**Mus musculus Centrosomal protein of 55 kDa (Cep55)**

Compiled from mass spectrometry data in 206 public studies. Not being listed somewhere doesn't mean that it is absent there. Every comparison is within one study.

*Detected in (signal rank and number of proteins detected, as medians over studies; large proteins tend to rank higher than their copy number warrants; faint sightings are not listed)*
* γδT17 cells | rank 250 of 6100 (1 study)
* E0771 cells | rank 500 of 6000 (1 study)
* ML-1 cells | rank 730 of 7000 (1 study)
* spermatocytes | rank 820 of 7000 (1 study)
* B16-F10 cells | rank 940 of 7400 (1 study)
* spermatogonia | rank 850 of 5900 (2 studies, 680 to 1000)
* pluripotent stem cells | rank 950 of 7000 (1 study)
* B cells | rank 1100 of 7500 (1 study)
* MH22a cells | rank 1200 of 6300 (1 study)
* lung adenocarcinoma cells | rank 1200 of 5500 (1 study)
* Th17 cells | rank 1300 of 6000 (1 study)
* LLC cells | rank 1300 of 5500 (1 study)
* testis | rank 1500 of 7200 (5 studies, 850 to 2100)
* late 2-cell embryo | rank 1300 of 5200 (2 studies, 1200 to 1300)
* pancreatic cancer organoids | rank 1300 of 5100 (1 study)
* T-cell blasts | rank 1200 of 4100 (1 study)
* round spermatids | rank 1500 of 6100 (2 studies, 940 to 2000)
* 1-cell embryo | rank 940 of 2500 (1 study)
* lymph node T cells | rank 1600 of 7000 (1 study)
* small cell lung cancer cells | rank 1500 of 5700 (1 study)
* muscle stem cells | rank 1600 of 6900 (1 study)
* late 1-cell embryo | rank 1500 of 5200 (2 studies)
* Ba/F3 cells | rank 1500 of 4900 (3 studies, 1100 to 1600)
* kidney medullary cells | rank 1400 of 4200 (1 study)
* Th2 cells | rank 1800 of 7200 (2 studies, 1500 to 2100)
* 4-cell embryo | rank 1300 of 3600 (2 studies, 1100 to 1400)
* mammary tumor cells | rank 1100 of 2700 (1 study)
* colon epithelial cells | rank 1800 of 6800 (3 studies, 1100 to 3900)
* MII oocytes | rank 1600 of 5200 (2 studies, 1500 to 1700)
* 2-cell embryo | rank 1100 of 2200 (1 study)
* femur | rank 1800 of 6200 (1 study)
* activated splenocytes | rank 1700 of 5000 (1 study)
* hematopoietic progenitor cells | rank 2000 of 6600 (1 study)
* CGR8 cells | rank 1900 of 6000 (1 study)
* cytotoxic T cells | rank 2000 of 6600 (5 studies, 1500 to 2300)
* 8-cell embryo | rank 1500 of 3900 (2 studies, 1400 to 1700)
* embryonic stem cells | rank 1800 of 5000 (23 studies, middle half 1400 to 2200)
* J774A.1 cells | rank 2000 of 5900 (1 study)
* morula | rank 1700 of 4300 (2 studies, 1500 to 1900)
* posterior presomitic mesoderm | rank 2300 of 7400 (1 study)
* pelvis | rank 2100 of 6100 (1 study)
* forearm bone | rank 2200 of 6400 (1 study)
* NIH-3T3 cells | rank 2000 of 5300 (6 studies, 1000 to 2300)
* AML12 cells | rank 1700 of 4100 (3 studies, 1700 to 2400)
* T cells | rank 2200 of 6800 (2 studies, 2000 to 2400)
* immortalized macrophages | rank 1900 of 4900 (1 study)
* muscle satellite cells | rank 1400 of 2700 (1 study)
* hepatoma cells | rank 2600 of 8600 (1 study)
* bone marrow inflammatory monocytes | rank 2300 of 6700 (1 study)
* MEF cells | rank 2000 of 5100 (1 study)
* gonadal white adipocytes | rank 2400 of 7600 (1 study)
* gastruloids | rank 2000 of 5000 (1 study)
* colon epithelium (Mus musculus with Citrobacter rodentium) | rank 2300 of 6300 (1 study)
* CD8+ T cells | rank 2300 of 6800 (10 studies, middle half 2000 to 2800)
* mIMCD-3 cells | rank 2000 of 5100 (2 studies, 1300 to 2800)
* bone marrow pro/pre-B cells | rank 1800 of 4200 (1 study)
* C2C12 cells | rank 2200 of 6100 (2 studies, 2100 to 2400)
* CD4+ T cells | rank 2400 of 6600 (4 studies, 2100 to 2500)
* KPK cells | rank 1800 of 3700 (1 study)
* CT26 cells | rank 1400 of 2100 (1 study)
* KP-1 cells | rank 1800 of 3600 (1 study)
* adipose tissue | rank 2400 of 6500 (1 study)
* blood progenitor cells | rank 2700 of 8300 (1 study)
* MutuDC cells | rank 2400 of 6400 (1 study)
* oocytes and preimplantation embryos | rank 1600 of 2600 (1 study)
* Neuro-2a cells | rank 2600 of 7200 (2 studies, 1700 to 3600)
* anterior presomitic mesoderm | rank 2700 of 7500 (1 study)
* somites | rank 2700 of 7500 (1 study)
* BMA3.1A7 cells | rank 2400 of 5500 (1 study)
* CLU177 cells | rank 2000 of 4100 (1 study)
* Hepa 1-6 cells | rank 2500 of 6100 (2 studies, 1900 to 3100)
* GT1-7 cells | rank 2000 of 3700 (1 study)
* embryonic fibroblasts | rank 2700 of 6600 (16 studies, middle half 1700 to 3200)
* embryo head | rank 2900 of 7400 (1 study)
* Pfa1 embryonic fibroblasts | rank 1900 of 2800 (1 study)
* bone marrow monocytes | rank 2300 of 4100 (1 study)
* pancreatic cancer cells | rank 3000 of 7100 (1 study)
* fibroblasts | rank 3200 of 7900 (1 study)
* tenocytes | rank 2900 of 6200 (1 study)
* RAW264.7 cells | rank 2700 of 5300 (3 studies, 2500 to 3100)
* LM3 cells | rank 2800 of 5800 (1 study)
* bEnd.3 cells | rank 2700 of 5300 (2 studies, 2600 to 2800)
* bone marrow-derived macrophages | rank 3000 of 6300 (5 studies, 1400 to 4500)
* spinal cord neural stem cells | rank 2800 of 5400 (1 study)
* immortalized bone marrow-derived macrophages | rank 2700 of 5100 (3 studies, 2300 to 3100)
* neocortex | rank 2800 of 5100 (1 study)
* neural retina | rank 3100 of 6200 (2 studies, 1700 to 4400)
* spinal cord stem cell cultures | rank 3400 of 7700 (1 study)
* BV-2 cells | rank 3100 of 6200 (3 studies, 810 to 3800)
* B16 cells | rank 3000 of 5600 (1 study)
* thymus | rank 3600 of 7900 (2 studies, 3400 to 3800)
* N9 microglia | rank 3200 of 6300 (1 study)
* head | rank 3100 of 5800 (1 study)
* mast cells | rank 3400 of 6600 (1 study)
* primary myoblasts | rank 2700 of 4100 (1 study)
* mini-oocytes | rank 3300 of 6000 (1 study)
* macrophages | rank 3300 of 5500 (2 studies, 3200 to 3300)
* iKras PDAC cells | rank 3200 of 5100 (1 study)
* intestinal organoids | rank 3000 of 4600 (1 study)
* ovary | rank 4000 of 7900 (1 study)
* NSC-34 cells | rank 3600 of 6300 (1 study)
* colon | rank 4300 of 8700 (2 studies, 3900 to 4700)
* AML cells | rank 3500 of 5600 (1 study)
* IMG microglial cells | rank 4300 of 7700 (2 studies, 3300 to 5300)
* heart | rank 4100 of 6300 (2 studies, 3400 to 4700)
* striatum | rank 4500 of 7800 (1 study)
* spleen | rank 5700 of 8700 (2 studies, 5600 to 5800)

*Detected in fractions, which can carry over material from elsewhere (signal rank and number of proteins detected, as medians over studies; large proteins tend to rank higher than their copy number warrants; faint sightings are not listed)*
* 4T1 cells, big extracellular vesicles | rank 46 of 620 (1 study)
* B16-F10 cells, extracellular vesicles | rank 93 of 1500 (1 study)
* B16-F1 cells, extracellular vesicles | rank 110 of 1500 (1 study)
* cytotoxic T cells, extracellular vesicles | rank 130 of 1500 (1 study)
* B16-F1R2 cells, extracellular vesicles | rank 140 of 1500 (1 study)
* T-cell blasts, exosomes | rank 200 of 3100 (1 study)
* RAW264.7 cells, phagosomes | rank 210 of 2800 (1 study)
* RAW264.7 cells, exosomes | rank 120 of 790 (1 study)
* T-cell blasts, T-cell immunological synaptosomes | rank 420 of 3300 (1 study)
* E0771 LM2 cells, plasma membrane | rank 440 of 3300 (1 study)
* pachytene/diplotene/diakinesis spermatocytes, chromatin | rank 360 of 2000 (1 study)
* dermal microvascular endothelial cells, extracellular vesicles | rank 470 of 3300 (1 study)
* leptotene/zygotene spermatocytes, chromatin | rank 500 of 1700 (1 study)
* pluripotent stem cells, chromatin | rank 950 of 5600 (1 study)
* cancer-associated fibroblasts, culture medium | rank 810 of 3400 (1 study)
* embryonic stem cells, mitotic chromosomes | rank 820 of 3100 (1 study)
* MH-S cells, extracellular vesicles | rank 1000 of 4300 (1 study)
* brain endothelial cells, extracellular vesicles | rank 1400 of 4900 (1 study)
* embryonic stem cells, chromatin | rank 1900 of 7900 (1 study)
* C2C12 cells, cytoplasm | rank 2000 of 6900 (1 study)

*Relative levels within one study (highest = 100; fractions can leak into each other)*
* late 2-cell embryo 100, 4-cell embryo 92, late 1-cell embryo 83, MII oocytes 81, down to blastocyst 38
* fractions of 4T1 cells: blebbisomes 100, small extracellular vesicles 52, motile vesicles 25, 2800 g pellet 23, down to large extracellular vesicles 21

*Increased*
* CD19+ B cells sorted from lymph nodes of adult C57BL/6 mice | LPS and IL-4 (24 h) vs naive | quantified only in LPS + IL-4 (n=3)
* B cells purified from lymph nodes of adult C57BL/6 mice | anti-CD40 (40 h) vs naive | quantified only in CD40 (n=3)
* B cells purified from lymph nodes of adult C57BL/6 mice | anti-CD40 + IL-4 (40 h) vs naive | quantified only in CD40 + IL-4 (n=3)
* B cells purified from lymph nodes of adult C57BL/6 mice | anti-IgM (40 h) vs naive | quantified only in IgM (n=3)
* B cells purified from lymph nodes of adult C57BL/6 mice | anti-IgM + anti-CD40 (40 h) vs naive | quantified only in IgM + CD40 (n=3); this study has 2 more such comparisons
* decellularized extracellular matrix of colon from mice | DSS colitis day 10 vs healthy | 11× (n=5)
* decellularized extracellular matrix of colon from mice | DSS colitis day 38 vs healthy | 5.3× (n=5)
* decellularized extracellular matrix of colon from mice | DSS colitis day 80 vs healthy | 3.2× (n=5)
* EpCAM+ colonic epithelial cells sorted from distal colon of C57BL/6 mice | wild-type C. rodentium-attached cells (6 dpi) vs uninfected | 2.2× (n=3)
* EpCAM+ colonic epithelial cells sorted from distal colon of C57BL/6 mice | CRM12 C. rodentium-attached cells (6 dpi) vs uninfected | 2.3× (n=3)
* mouse embryonic fibroblasts and early iPSC colonies during reprogramming with Yamanaka factors | day 3 vs day 0 of reprogramming, CYLD-deficient | 1.6× (n=3)
* intestinal epithelial cells isolated from the colon of mice | wild-type Citrobacter rodentium infection vs uninfected | 3.4× (n=2)
* intestinal epithelial cells isolated from the colon of mice | infection with Citrobacter rodentium lacking Map and EspF vs uninfected | 2× (n=2)
* mouse MH22a hepatoma cells | tirapazamine-resistant subline (kept in 5 µM tirapazamine) vs parental line | 1.4× (n=3)

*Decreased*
* splenic follicular B cells from mice, sorted and activated in culture with anti-IgM and IL-4 for 24 h | Myc knockout vs control | 6.9× (n=3)
* membrane fraction of bone marrow cells from INR leukemic mice co-cultured with bone marrow endothelial cells | Compound 27 Elovl1 inhibitor (7 days) vs vehicle | 2.5× (n=3)
* primary CD4+ T cells from mice transduced with an empty vector | CD3/CD28 activation for 24 h vs non-stimulated, empty vector | 2.1× (n=4)
* primary CD4+ T cells from mice transduced with an empty vector | CD3/CD28 activation for 48 h vs non-stimulated, empty vector | 2× (n=4)
* EpCAM+ colonic epithelial cells sorted from distal colon of C57BL/6 mice | C. rodentium-attached vs non-attached cells, wild-type infection at 6 dpi | 2.1× (n=3)
* EpCAM+ colonic epithelial cells sorted from distal colon of C57BL/6 mice | C. rodentium-attached vs non-attached cells, CRM12 infection at 6 dpi | 1.6× (n=3)
* cultured mouse cells with mutant ZNG1 vs cultured mouse cells with wild-type ZNG1 | ZNG1 mutant vs wild type, both with Beng50 | 3.9× (n=4)
* in vitro activated cytotoxic T lymphocytes from mouse, maintained in IL-2 | Usp30 knockout vs wild type, IL-2 maintained | 1.6× (n=4)
* in vitro activated cytotoxic T lymphocytes from mouse, maintained in IL-2 | Usp30 knockout vs wild type, both restimulated with anti-CD3 for 4.5 h plus cycloheximide | 1.7× (n=4)
* mouse embryonic stem cells (E14TG2a) differentiated towards epiblast-like cells | 48 h of epiblast-like cell induction vs untreated | 2× (n=4)
* mouse embryonic stem cells (E14TG2a) differentiated towards epiblast-like cells | 72 h of epiblast-like cell induction vs untreated | 4.5× (n=4)
* mouse E14Tg2a embryonic stem cells | serum/LIF steady state vs 2iL ground state | 2.6× (n=3)
* mouse E14Tg2a embryonic stem cells | epiblast-like stem cells (72 h) vs 2iL ground state | 2.6× (n=3)
* mouse E14Tg2a embryonic stem cells | 2iL to serum/LIF for 3 days vs 2iL | 2.8× (n=3)
* mouse E14Tg2a embryonic stem cells | 2iL to serum/LIF for 7 days vs 2iL | 2.2× (n=3)
* epiblast-like cells differentiated for 48 h from mouse J1 embryonic stem cells vs naive mouse J1 embryonic stem cells cultured in 2i/LIF | epiblast-like cells (48 h differentiation) vs naive embryonic stem cells, both wild type | 3.6× (n=3)
* mouse EPP2 pancreatic cancer cells with doxycycline-induced Cas9 | Ctu1 knockout vs control, both with 50 nM rapamycin | 1.6× (n=5)
* mouse EPP2 pancreatic cancer cells with doxycycline-induced Cas9 | Elp3 knockout vs control, both with 50 nM rapamycin | 1.6× (n=5)
* mouse EPP2 pancreatic cancer cells with doxycycline-induced Cas9 | 50 nM rapamycin (40 h) vs DMSO in Ctu1 knockout cells | 1.6× (n=5)
* mouse embryonic stem cell-derived gastruloids | 48 h vs 0 h | 2.2× (n=3)
* mouse embryonic stem cell-derived gastruloids | 72 h vs 0 h | 3.9× (n=3)
* mouse embryonic stem cell-derived gastruloids | 96 h vs 0 h | 2.3× (n=3)
* mouse embryonic stem cell-derived gastruloids | 120 h vs 0 h | 2.3× (n=3)
* immortalized mouse macrophages (wild type) | LPS (6 h) vs untreated | 1.9× (n=3)
* immortalized mouse macrophages (wild type) | LPS (24 h) vs untreated | 1.9× (n=3)
* immortalized mouse macrophages with CRISPR MARCKS knockout | LPS (6 h) vs untreated, in MARCKS knockout cells | 2.3× (n=3)
* immortalized mouse macrophages with CRISPR MARCKS knockout | LPS (24 h) vs untreated, in MARCKS knockout cells | 2.1× (n=3)
* mini-gut organoids grown from mouse Lgr5+ intestinal stem cells in Matrigel | differentiated enterocyte-like state (Wnt inhibition with IWP-2) vs crypt-like state (Wnt stimulation with CHIR99021) | 2.7× (n=3)
* mini-gut organoids grown in Matrigel from mouse Lgr5+ intestinal stem cells | differentiated (Wnt inhibition, IWP-2) vs crypt-like (Wnt stimulation, CHIR99021) | 2.6× (n=3)
* Slc33a1 knockout KPK mouse lung cancer cells | Slc33a1 knockout with empty vector vs Slc33a1 cDNA add-back | 1.7× (n=3)
* quiescent primary lung fibroblasts from mice, grown to confluence in culture | 450 mOsm/l medium vs 350 mOsm/l control, both at 37 °C | 1.4× (n=2)
* quiescent primary lung fibroblasts from mice, grown to confluence in culture | 32 °C vs 37 °C, both in 350 mOsm/l medium | 1.4× (n=2)
* mouse macrophages in culture | Neisseria OMVs (50 µg/mL, 24 h) vs PBS | 1.6× (n=3)
* macrophages differentiated in culture from mouse Hoxb8 progenitors with M-CSF | LPS (100 ng/ml, 24 h) vs untrained | 2.5× (n=4)
* macrophages differentiated in culture from mouse Hoxb8 progenitors with M-CSF | poly(I:C) (10 µg/ml, 24 h) vs untrained | 3× (n=4)
* cultured primary mouse mast cells | IgE and IL-4 vs untreated | 1.5× (n=4)
* cultured primary mouse mast cells | IgE, IL-4 and IL-33 vs untreated | 1.9× (n=4)
* MutuDC dendritic cell line from mouse | CpG vs mock | 1.7× (n=3)
* mouse NIH-3T3 fibroblasts | valinomycin vs vehicle | 2.5× (n=3)
* mouse NIH/3T3 fibroblasts | cycloheximide vs control | 3.2× (n=4)
* oocytes isolated from mouse ovaries | postnatal day 15 vs day 10 | quantified only in P10 (n=6)
* RAW264.7-Dox-Cas9 mouse macrophage cells with Cas9 induced by doxycycline | LPS vs untreated, in ROSA control knockout cells | 1.7× (n=3)
* splenic B cells from adult C57BL/6J mice | fluvastatin pre-treatment vs none, both LPS + IL-4 in normal medium | 2.1× (n=4)
* splenic B cells from adult C57BL/6J mice | fluvastatin pre-treatment vs none, both LPS + IL-4 in cholesterol-free medium | 2.6× (n=4)
* in vitro polarised CD4+ T cells from spleen and lymph nodes of mice | pathogenic Th2 (TSLP + anti-GITR) vs classical Th2 polarisation, in HDAC1 knockout cells | 1.5× (n=4)

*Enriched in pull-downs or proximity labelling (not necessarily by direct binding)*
* streptavidin pull-downs of BirA*-fusion proximity labeling in mouse embryonic fibroblasts (MEFs) | BirA*-Roquin-1 pull-down vs BirA* alone | 3.2× (n=4)
* anti-FLAG pull-downs from Eif4a2-knockout mouse embryonic stem cells | FLAG-Eif4a2 isoform 1 pull-down vs empty FLAG vector | 4.1× (n=3)
* anti-FLAG pull-downs from Eif4a2-knockout mouse embryonic stem cells | FLAG-Eif4a2 PTC pull-down vs empty FLAG vector | 21× (n=3)
* anti-FLAG pull-downs from mouse IMCD cells transfected with FLAG-tagged constructs | FLAG-Par3A pull-down vs FLAG alone | quantified only in Par3A bait (n=4)
* anti-FLAG pull-downs from mouse IMCD cells transfected with FLAG-tagged constructs | FLAG-Par3B pull-down vs FLAG alone | quantified only in Par3B bait (n=4)

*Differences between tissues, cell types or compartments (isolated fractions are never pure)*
* Mus musculus 4T1 cells | big EVs vs small EVs | quantified only in big EVs (n=3)
* extracellular vesicles from mouse 4T1 breast cancer cells | MoVes vs small EVs | 1.8× lower (n=3)
* FACS-sorted cells from mouse embryonic stem cell-derived gastruloids | BFP-positive vs reporter-negative cells | 2.5× higher (n=3)
* mouse neural stem cells | nucleus vs cytosol | 1.6× higher (n=4)
* Mus musculus T-cell blasts | TIS vs parental cell lysate | 6.7× higher (n=3)
* Mus musculus T-cell blasts | exosomes vs parental cell lysate | 26× higher (n=3)
* Mus musculus T-cell blasts | TIS vs parental cell lysate | 10× higher (n=3)
* Mus musculus T-cell blasts | exosomes vs parental cell lysate | 7.7× higher (n=3)

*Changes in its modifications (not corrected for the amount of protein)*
* S23 phosphorylation (Q8BT07): mouse Ba/F3 pro-B cells expressing JAK2 | JAK2 V617F vs wild-type JAK2, both untreated | 3.8× lower (n=4)
* S23 phosphorylation (Q8BT07): mouse Ba/F3 pro-B cells expressing JAK2 | EPO vs untreated, wild-type JAK2 | 1.8× lower (n=4)
* S40 phosphorylation (Q8BT07): mouse NIH3T3 cell clones stably expressing human Erk1 | day 3 vs day 1 after plating, Erk1 R84H | 2.6× lower (n=3)
* S40 phosphorylation (Q8BT07): mouse NIH3T3 cell clones stably expressing human Erk1 | BVD-523 vs no inhibitor, Erk1 R84S, day 3 | 3.2× lower (n=3)
* S423 phosphorylation (Q8BT07): mouse embryonic stem cells (E14TG2a) differentiated towards epiblast-like cells | 30 min of epiblast-like cell induction vs untreated | 3.2× higher (n=4)
* S423 phosphorylation (Q8BT07): mouse embryonic stem cells (E14TG2a) differentiated towards epiblast-like cells | 1 h of epiblast-like cell induction vs untreated | 3.8× higher (n=4)
* S423 phosphorylation (Q8BT07): mouse NMuMG mammary epithelial cells stably expressing the indicated construct | Fgfr2 lacking exon 18 overexpression vs GFP | 1.7× higher (n=4)
* S423 phosphorylation (Q8BT07): mouse NMuMG mammary epithelial cells stably expressing the indicated construct | Fgfr2 lacking exon 18 vs full-length Fgfr2 | 1.5× higher (n=4)
* S426 phosphorylation (Q8BT07): mouse Ba/F3 pro-B cells expressing JAK2 V617F | MEK inhibitor vs DMSO | 3× lower (n=4)
* S426 phosphorylation (Q8BT07): mouse Ba/F3 cells expressing FLT3-ITD with the insertion in the juxtamembrane domain | quizartinib (24 h) vs untreated | 3.4× lower (n=4)
* S426 phosphorylation (Q8BT07): mouse Ba/F3 cells expressing FLT3-ITD with the insertion in the tyrosine kinase domain | quizartinib (24 h) vs untreated | 4.5× lower (n=4)
* S426 phosphorylation (Q8BT07): mouse embryonic stem cells (E14TG2a) differentiated towards epiblast-like cells | 30 min of epiblast-like cell induction vs untreated | 3.1× higher (n=4)
* S426 phosphorylation (Q8BT07): mouse embryonic stem cells (E14TG2a) differentiated towards epiblast-like cells | 1 h of epiblast-like cell induction vs untreated | 2.8× higher (n=4)
* S426 phosphorylation (Q8BT07): mouse embryonic stem cells (E14TG2a) differentiated towards epiblast-like cells | 72 h of epiblast-like cell induction vs untreated | 3.9× lower (n=4)
* S426 phosphorylation (Q8BT07): Erk1-knockout, Erk2-null mouse embryonic stem cells expressing analogue-sensitive Erk2 Q103A and inducible cRAF-ErT2 | 1-NM-PP1 vs DMSO pretreatment, both with 4OHT induction | 1.8× lower (n=3)
* S426 phosphorylation (Q8BT07): mouse NIH3T3 cell clones stably expressing human Erk1 | BVD-523 vs no inhibitor, Erk1 R84S, day 3 | 2.2× lower (n=3)
* S428 phosphorylation (Q8BT07): mouse 3T3-L1 adipocytes differentiated in culture | chronic insulin vs untreated, both insulin-stimulated | 2.3× lower (n=4)
* S428 phosphorylation (Q8BT07): mouse 3T3-L1 adipocytes differentiated in culture | TNF vs untreated, both insulin-stimulated | 1.8× higher (n=4)
* S428 phosphorylation (Q8BT07): Erk1-knockout, Erk2-null mouse embryonic stem cells expressing analogue-sensitive Erk2 Q103A and inducible cRAF-ErT2 | 4OHT induction of cRAF-ErT2 (2 h) vs non-induced, both with DMSO | 1.7× higher (n=3)
* S428 phosphorylation (Q8BT07): Erk1-knockout, Erk2-null mouse embryonic stem cells expressing analogue-sensitive Erk2 Q103A and inducible cRAF-ErT2 | 1-NM-PP1 vs DMSO pretreatment, both with 4OHT induction | 2× lower (n=3)
* S434 phosphorylation (Q8BT07): mouse Ba/F3 pro-B cells expressing JAK2 | ruxolitinib and EPO vs EPO alone, wild-type JAK2 | 1.8× higher (n=4)
* S434 phosphorylation (Q8BT07): mouse Ba/F3 pro-B cells expressing JAK2 V617F | Ybx1 shRNA knockdown vs non-targeting shRNA | 1.8× higher (n=4)
* S434 phosphorylation (Q8BT07): mouse embryonic stem cells (E14TG2a) differentiated towards epiblast-like cells | 72 h of epiblast-like cell induction vs untreated | 5.9× lower (n=4)
* S434 phosphorylation (Q8BT07): Erk1-knockout, Erk2-null mouse embryonic stem cells expressing analogue-sensitive Erk2 Q103A and inducible cRAF-ErT2 | 1-NM-PP1 vs DMSO pretreatment, both with 4OHT induction | 1.5× lower (n=3)